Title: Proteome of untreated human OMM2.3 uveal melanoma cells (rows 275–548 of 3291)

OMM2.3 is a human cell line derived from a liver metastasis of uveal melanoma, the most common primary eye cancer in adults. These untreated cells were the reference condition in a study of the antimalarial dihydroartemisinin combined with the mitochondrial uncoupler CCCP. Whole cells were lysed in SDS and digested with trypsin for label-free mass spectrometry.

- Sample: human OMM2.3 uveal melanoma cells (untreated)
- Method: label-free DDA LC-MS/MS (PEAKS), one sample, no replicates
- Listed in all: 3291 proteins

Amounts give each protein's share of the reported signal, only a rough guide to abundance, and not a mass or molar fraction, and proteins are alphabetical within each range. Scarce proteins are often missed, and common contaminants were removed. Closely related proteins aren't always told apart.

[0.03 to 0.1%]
ATP-binding cassette sub-family B member 6 (ABCB6) [Q9NP58]; ATP-binding cassette sub-family F member 1 (ABCF1) [Q8NE71]; Medium-chain specific acyl-CoA dehydrogenase, mitochondrial (ACADM) [P11310]; Very long-chain specific acyl-CoA dehydrogenase, mitochondrial (ACADVL) [P49748]; Acetyl-CoA acetyltransferase, mitochondrial (ACAT1) [P24752]; ATP-citrate synthase (ACLY) [P53396]; Actin-related protein 2 (ACTR2) [P61160]; Double-stranded RNA-specific adenosine deaminase (ADAR) [P55265]; Mitochondrial inner membrane m-AAA protease component AFG3L2 (AFG3L2) [Q9Y4W6]; Aldehyde dehydrogenase X, mitochondrial (ALDH1B1) [P30837]; Fructose-bisphosphate aldolase C (ALDOC) [P09972]; ATP synthase F(1) complex subunit delta, mitochondrial (ATP5F1D) [P30049].
ATP synthase peripheral stalk subunit OSCP, mitochondrial (ATP5PO) [P48047]; V-type proton ATPase catalytic subunit A (ATP6V1A) [P38606]; Tyrosine-protein kinase BAZ1B (BAZ1B) [Q9UIG0]; Bcl-2-like protein 13 (BCL2L13) [Q9BXK5]; Bcl-2-associated transcription factor 1 (BCLAF1) [Q9NYF8]; Ribosome biogenesis protein BRX1 homolog (BRIX1) [Q8TDN6]; Mitotic checkpoint protein BUB3 (BUB3) [J3QT28]; CAD protein (CAD) [F8VPD4]; Cullin-associated NEDD8-dissociated protein 1 (CAND1) [Q86VP6]; Adenylyl cyclase-associated protein 1 (CAP1) [Q01518]; F-actin-capping protein subunit beta (CAPZB) [B1AK87]; Cell cycle and apoptosis regulator protein 2 (CCAR2) [Q8N163].
T-complex protein 1 subunit gamma (CCT3) [P49368]; T-complex protein 1 subunit delta (CCT4) [P50991]; T-complex protein 1 subunit epsilon (CCT5) [P48643]; T-complex protein 1 subunit zeta (CCT6A) [P40227]; T-complex protein 1 subunit eta (CCT7) [Q99832]; CD63 antigen (CD63) [F8VV56]; Cell division cycle 5-like protein (CDC5L) [Q99459]; Chloride intracellular channel protein 1 (CLIC1) [O00299]; Cytochrome c oxidase subunit 5A, mitochondrial (COX5A) [P20674]; Cytochrome c oxidase subunit 5B, mitochondrial (COX5B) [P10606]; Alpha-crystallin B chain (CRYAB) [E9PR44]; Catenin alpha-1 (CTNNA1) [P35221].
Src substrate cortactin (CTTN) [Q14247]; Cytochrome c1, heme protein, mitochondrial (CYC1) [P08574]; Aspartate--tRNA ligase, mitochondrial (DARS2) [Q6PI48]; Drebrin (DBN1) [Q16643]; ATP-dependent RNA helicase DDX18 (DDX18) [Q9NVP1]; Probable ATP-dependent RNA helicase DDX23 (DDX23) [Q9BUQ8]; Probable ATP-dependent RNA helicase DDX27 (DDX27) [Q96GQ7]; Probable ATP-dependent RNA helicase DDX46 (DDX46) [Q7L014]; 2,4-dienoyl-CoA reductase [(3E)-enoyl-CoA-producing], mitochondrial (DECR1) [Q16698]; ATP-dependent RNA helicase DHX30 (DHX30) [H7BXY3]; H/ACA ribonucleoprotein complex subunit DKC1 (DKC1) [O60832]; Dihydrolipoyllysine-residue succinyltransferase component of 2-oxoglutarate dehydrogenase complex, mitochondrial (DLST) [P36957].
DnaJ homolog subfamily B member 11 (DNAJB11) [Q9UBS4]; DNA (cytosine-5)-methyltransferase 1 (DNMT1) [P26358]; Probable rRNA-processing protein EBP2 (EBNA1BP2) [Q99848]; Enoyl-CoA hydratase, mitochondrial (ECHS1) [P30084]; Elongation factor 1-delta (EEF1D) [P29692]; Eukaryotic translation initiation factor 2 subunit 1 (EIF2S1) [P05198]; Eukaryotic translation initiation factor 2 subunit 3 (EIF2S3) [P41091]; Eukaryotic translation initiation factor 3 subunit C (EIF3C) [Q99613]; Eukaryotic translation initiation factor 3 subunit L (EIF3L) [Q9Y262]; Eukaryotic initiation factor 4A-I (EIF4A1) [P60842]; Emerin (EMD) [P50402]; ERO1-like protein alpha (ERO1A) [Q96HE7].
Electron transfer flavoprotein subunit alpha, mitochondrial (ETFA) [P13804]; Electron transfer flavoprotein subunit beta (ETFB) [P38117]; Flap endonuclease 1 (FEN1) [P39748]; Peptidyl-prolyl cis-trans isomerase FKBP2 (FKBP2) [P26885]; Filamin-C (FLNC) [Q14315]; Far upstream element-binding protein 1 (FUBP1) [Q96AE4]; Glycine--tRNA ligase (GARS1) [P41250]; Lysosomal acid glucosylceramidase (GBA1) [P04062]; Growth/differentiation factor 15 (GDF15) [Q99988]; Elongation factor G, mitochondrial (GFM1) [Q96RP9]; Gamma-glutamyl hydrolase (GGH) [Q92820]; Glutaminase kidney isoform, mitochondrial (GLS) [O94925].
Glycerol-3-phosphate dehydrogenase, mitochondrial (GPD2) [P43304]; Glucose-6-phosphate isomerase (GPI) [P06744]; GrpE protein homolog 1, mitochondrial (GRPEL1) [Q9HAV7]; Gelsolin (GSN) [A0A0A0MS51]; GTP-binding protein 4 (GTPBP4) [Q9BZE4]; Histone H1.2 (H1-2) [P16403]; Histone H2A type 2-B (H2AC21) [Q8IUE6]; Hydroxyacyl-coenzyme A dehydrogenase mitochondrial (HADH) [E9PF18]; Host cell factor 1 (HCFC1) [A6NEM2]; Hepatoma-derived growth factor (HDGF) [P51858]; Haloacid dehalogenase-like hydrolase domain-containing 5 (HDHD5) [Q9BXW7]; Signal peptide peptidase (HM13) [Q8TCT9].
Heterogeneous nuclear ribonucleoprotein A0 (HNRNPA0) [Q13151]; Heterogeneous nuclear ribonucleoprotein D-like (HNRNPDL) [O14979]; Heterogeneous nuclear ribonucleoprotein F (HNRNPF) [P52597]; Heterogeneous nuclear ribonucleoprotein H3 (HNRNPH3) [P31942]; Heterogeneous nuclear ribonucleoprotein U-like protein 1 (HNRNPUL1) [A0A0A0MRA5]; Heterochromatin protein 1-binding protein 3 (HP1BP3) [Q5SSJ5]; 3-hydroxyacyl-CoA dehydrogenase type-2 (HSD17B10) [Q99714]; Isoleucine--tRNA ligase, cytoplasmic (IARS1) [P41252]; Isocitrate dehydrogenase [NADP], mitochondrial (IDH2) [P48735]; Isocitrate dehydrogenase [NAD] subunit alpha, mitochondrial (IDH3A) [P50213]; Isocitrate dehydrogenase [NAD] subunit beta, mitochondrial (IDH3B) [O43837]; Ras GTPase-activating-like protein IQGAP1 (IQGAP1) [P46940].
Integrin beta-1 (ITGB1) [P05556]; KH domain-containing, RNA-binding, signal transduction-associated protein 1 (KHDRBS1) [Q07666]; Importin subunit alpha-1 (KPNA2) [P52292]; Lysosome-associated membrane glycoprotein 1 (LAMP1) [P11279]; Cytosol aminopeptidase (LAP3) [P28838]; Mitochondrial proton/calcium exchanger protein (LETM1) [O95202]; Protein ERGIC-53 (LMAN1) [P49257]; Prelamin-A/C (LMNA) [P02545]; Microtubule-associated protein 4 (MAP4) [P27816]; Mitogen-activated protein kinase 1 (MAPK1) [P28482]; Myristoylated alanine-rich C-kinase substrate (MARCKS) [P29966]; Methionine--tRNA ligase, cytoplasmic (MARS1) [P56192].
Mediator of DNA damage checkpoint protein 1 (MDC1) [Q14676]; Mannosyl-oligosaccharide glucosidase (MOGS) [Q13724]; Moesin (MSN) [P26038]; Metastasis-associated protein MTA2 (MTA2) [O94776]; MTHFD1L protein (MTHFD1L) [B7ZM99]; Unconventional myosin-Ib (MYO1B) [E9PDF6]; Unconventional myosin-Ic (MYO1C) [F5H6E2]; Asparagine--tRNA ligase, cytoplasmic (NARS1) [O43776]; Nuclear autoantigenic sperm protein (NASP) [P49321]; RNA cytidine acetyltransferase (NAT10) [Q9H0A0]; BOS complex subunit NCLN (NCLN) [Q969V3]; NADH-ubiquinone oxidoreductase 75 kDa subunit, mitochondrial (NDUFS1) [P28331].
Nucleoside diphosphate kinase (NME1-NME2) [Q32Q12]; Nucleolar and coiled-body phosphoprotein 1 (NOLC1) [A0A0A0MRM9]; BOS complex subunit NOMO3 (NOMO3) [P69849]; 28S rRNA (cytosine(4447)-C(5))-methyltransferase (NOP2) [P46087]; NPC intracellular cholesterol transporter 2 (NPC2) [J3KMY5]; NAD(P)H dehydrogenase [quinone] 1 (NQO1) [P15559]; Nuclear migration protein nudC (NUDC) [Q9Y266]; Nuclear pore complex protein Nup153 (NUP153) [P49790]; Nuclear pore complex protein Nup205 (NUP205) [Q92621]; Nuclear pore membrane glycoprotein 210 (NUP210) [Q8TEM1]; Nuclear pore complex protein Nup50 (NUP50) [Q9UKX7]; Nuclear pore complex protein Nup93 (NUP93) [Q8N1F7].
Nuclear pore complex protein Nup98-Nup96 (NUP98) [P52948]; OCIA domain-containing protein 1 (OCIAD1) [Q9NX40]; Succinyl-CoA:3-ketoacid coenzyme A transferase 1, mitochondrial (OXCT1) [P55809]; Prolyl 4-hydroxylase subunit alpha-1 (P4HA1) [P13674]; Protein/nucleic acid deglycase DJ-1 (PARK7) [K7ELW0]; Protein RRP5 homolog (PDCD11) [Q14690]; Pyruvate dehydrogenase E1 component subunit alpha, somatic form, mitochondrial (PDHA1) [P08559]; Pyruvate dehydrogenase E1 component subunit beta, mitochondrial (PDHB) [P11177]; Phosphatidylethanolamine-binding protein 1 (PEBP1) [P30086]; Phosphoglycerate mutase 1 (PGAM1) [P18669]; Membrane-associated progesterone receptor component 1 (PGRMC1) [O00264]; D-3-phosphoglycerate dehydrogenase (PHGDH) [A0A286YF22].
Mitochondrial-processing peptidase subunit alpha (PMPCA) [Q10713]; Pinin (PNN) [Q9H307]; Polyribonucleotide nucleotidyltransferase 1, mitochondrial (PNPT1) [Q8TCS8]; NADPH--cytochrome P450 reductase (POR) [P16435]; Peroxiredoxin-5, mitochondrial (PRDX5) [P30044]; Peroxiredoxin-6 (PRDX6) [P30041]; Protein arginine N-methyltransferase 1 (PRMT1) [E9PKG1]; Vitamin K-dependent protein S (PROS1) [A0A3B3ISJ1]; Pre-mRNA-processing factor 40 homolog A (PRPF40A) [O75400]; Pre-mRNA-processing factor 6 (PRPF6) [O94906]; Proteasome subunit alpha type-1 (PSMA1) [P25786]; Proteasome subunit alpha type-3 (PSMA3) [P25788].
Proteasome subunit alpha type-5 (PSMA5) [P28066]; Proteasome subunit alpha type-6 (PSMA6) [P60900]; Proteasome subunit alpha type-7 (PSMA7) [O14818]; Proteasome subunit beta type-1 (PSMB1) [P20618]; Proteasome subunit beta type-5 (PSMB5) [P28074]; 26S proteasome regulatory subunit 4 (PSMC1) [P62191]; 26S proteasome regulatory subunit 7 (PSMC2) [P35998]; 26S proteasome regulatory subunit 8 (PSMC5) [P62195]; 26S proteasome non-ATPase regulatory subunit 1 (PSMD1) [Q99460]; 26S proteasome non-ATPase regulatory subunit 3 (PSMD3) [O43242]; Paraspeckle component 1 (PSPC1) [Q8WXF1]; Tyrosine-protein phosphatase non-receptor type 1 (PTPN1) [P18031].
Poly(U)-binding-splicing factor PUF60 (PUF60) [A0A0J9YVP6]; Pyrroline-5-carboxylate reductase 1, mitochondrial (PYCR1) [P32322]; Glutamine--tRNA ligase (QARS1) [P47897]; Ras-related protein Rab-10 (RAB10) [P61026]; Ras-related protein Rab-14 (RAB14) [P61106]; Ras-related protein Rab-2A (RAB2A) [P61019]; Ran-specific GTPase-activating protein (RANBP1) [F6WQW2]; Ran GTPase-activating protein 1 (RANGAP1) [P46060]; Histone-binding protein RBBP4 (RBBP4) [Q09028]; RNA-binding protein 25 (RBM25) [P49756]; RNA-binding protein 39 (RBM39) [Q14498]; RNA-binding protein 8A (RBM8A) [Q9Y5S9].
RNA-binding motif protein, X chromosome (RBMX) [P38159]; Regulator of chromosome condensation (RCC1) [P18754]; RNA-binding protein with serine-rich domain 1 (RNPS1) [H3BV80]; Large ribosomal subunit protein uL11 (RPL12) [P30050]; 60S ribosomal protein L14 (RPL14) [E7EPB3]; Protein RPL17-C18orf32 (RPL17-C18orf32) [A0A0A6YYL6]; Large ribosomal subunit protein eL20 (RPL18A) [Q02543]; Ribosomal protein L19 (RPL19) [J3QR09]; Large ribosomal subunit protein eL21 (RPL21) [P46778]; 60S ribosomal protein L22 (RPL22) [K7ERI7]; Large ribosomal subunit protein uL14 (RPL23) [P62829]; 60S ribosomal protein L24 (RPL24) [C9JXB8].
Large ribosomal subunit protein eL27 (RPL27) [P61353]; 60S ribosomal protein L27a (RPL27A) [E9PLL6]; Large ribosomal subunit protein eL28 (RPL28) [P46779]; 60S ribosomal protein L30 (RPL30) [E5RI99]; Large ribosomal subunit protein eL31 (RPL31) [P62899]; 60S ribosomal protein L32 (RPL32) [D3YTB1]; Large ribosomal subunit protein eL34 (RPL34) [P49207]; Large ribosomal subunit protein uL29 (RPL35) [P42766]; Large ribosomal subunit protein eL33 (RPL35A) [P18077]; Large ribosomal subunit protein uL6 (RPL9) [P32969]; Small ribosomal subunit protein eS12 (RPS12) [P25398]; Small ribosomal subunit protein uS15 (RPS13) [P62277].
Small ribosomal subunit protein uS8 (RPS15A) [P62244]; Small ribosomal subunit protein eS19 (RPS19) [P39019]; Small ribosomal subunit protein uS10 (RPS20) [P60866]; Small ribosomal subunit protein eS25 (RPS25) [P62851]; Putative ribosomal protein eS26-like (RPS26P11) [Q5JNZ5]; Small ribosomal subunit protein eS4, X isoform (RPS4X) [P62701]; Small ribosomal subunit protein eS6 (RPS6) [P62753]; 40S ribosomal protein S7 (RPS7) [A0A2R8Y623]; 40S ribosomal protein SA (RPSA) [C9J9K3]; Reticulon-4 (RTN4) [Q9NQC3]; RuvB-like 2 (RUVBL2) [Q9Y230]; Phosphatidylinositol-3-phosphatase SAC1 (SACM1L) [Q9NTJ5].
Scaffold attachment factor B1 (SAFB) [Q15424]; Succinate dehydrogenase [ubiquinone] flavoprotein subunit, mitochondrial (SDHA) [P31040]; Protein transport protein Sec61 subunit alpha isoform 1 (SEC61A1) [P61619]; Protein transport protein Sec61 subunit beta (SEC61B) [P60468]; Septin-9 (SEPTIN9) [Q9UHD8]; Splicing factor 3A subunit 3 (SF3A3) [Q12874]; Sideroflexin-1 (SFXN1) [Q9H9B4]; Sideroflexin-3 (SFXN3) [Q9BWM7]; Amino acid transporter (SLC1A5) [M0QXM4]; Tricarboxylate transport protein, mitochondrial (SLC25A1) [P53007]; Mitochondrial 2-oxoglutarate/malate carrier protein (SLC25A11) [I3L1P8]; ADP/ATP translocase 3 (SLC25A6) [P12236].
SRA stem-loop-interacting RNA-binding protein, mitochondrial (SLIRP) [Q9GZT3]; SWI/SNF-related matrix-associated actin-dependent regulator of chromatin subfamily A member 5 (SMARCA5) [O60264]; Structural maintenance of chromosomes flexible hinge domain-containing protein 1 (SMCHD1) [A6NHR9]; U1 small nuclear ribonucleoprotein 70 kDa (SNRNP70) [P08621]; U2 small nuclear ribonucleoprotein A' (SNRPA1) [P09661]; Small nuclear ribonucleoprotein Sm D1 (SNRPD1) [P62314]; Small nuclear ribonucleoprotein-associated protein N (SNRPN) [P63162]; NHP2-like protein 1 (SNU13) [P55769]; Serrate RNA effector molecule homolog (SRRT) [Q9BXP5]; Serine/arginine-rich-splicing factor 2 (SRSF2) [J3QL05]; Serine/arginine-rich splicing factor 7 (SRSF7) [Q16629]; Lupus La protein (SSB) [P05455].
Single-stranded DNA-binding protein mitochondrial (SSBP1) [A0A0G2JLD8]; Translocon-associated protein subunit alpha (SSR1) [C9J3L8]; Translocon-associated protein subunit delta (SSR4) [P51571]; FACT complex subunit SSRP1 (SSRP1) [Q08945]; Stathmin (STMN1) [P16949]; Stomatin (STOM) [P27105]; Dolichyl-diphosphooligosaccharide--protein glycosyltransferase subunit STT3A (STT3A) [P46977]; Dolichyl-diphosphooligosaccharide--protein glycosyltransferase subunit STT3B (STT3B) [Q8TCJ2]; Succinate--CoA ligase [ADP/GDP-forming] subunit alpha, mitochondrial (SUCLG1) [P53597]; SUN domain-containing protein 2 (SUN2) [Q9UH99]; FACT complex subunit SPT16 (SUPT16H) [Q9Y5B9]; Transaldolase (TALDO1) [P37837].
T-complex protein 1 subunit alpha (TCP1) [P17987]; Very-long-chain enoyl-CoA reductase (TECR) [Q9NZ01]; Mitochondrial import inner membrane translocase subunit TIM44 (TIMM44) [O43615]; Transmembrane emp24 domain-containing protein 10 (TMED10) [P49755]; Lamina-associated polypeptide 2, isoforms beta/gamma (TMPO) [P42167]; Mitochondrial import receptor subunit TOM70 (TOMM70) [O94826]; DNA topoisomerase 2-alpha (TOP2A) [P11388]; DNA topoisomerase 2-beta (TOP2B) [Q02880]; Transformer-2 protein homolog beta (TRA2B) [P62995]; Splicing factor U2AF 65 kDa subunit (U2AF2) [P26368]; UDP-glucose:glycoprotein glucosyltransferase 1 (UGGT1) [Q9NYU2]; Cytochrome b-c1 complex subunit 1, mitochondrial (UQCRC1) [P31930].
Cytochrome b-c1 complex subunit Rieske, mitochondrial (UQCRFS1) [P47985]; Ubiquitin carboxyl-terminal hydrolase 5 (USP5) [P45974]; Vesicle-associated membrane protein-associated protein A (VAPA) [Q9P0L0]; Synaptic vesicle membrane protein VAT-1 homolog (VAT1) [Q99536]; Non-selective voltage-gated ion channel VDAC3 (VDAC3) [Q9Y277]; WD repeat-containing protein 43 (WDR43) [Q15061]; 5'-3' exoribonuclease 2 (XRN2) [Q9H0D6]; Tyrosine--tRNA ligase, cytoplasmic (YARS1) [P54577]; 14-3-3 protein epsilon (YWHAE) [P62258]; DBIRD complex subunit ZNF326 (ZNF326) [Q5BKZ1].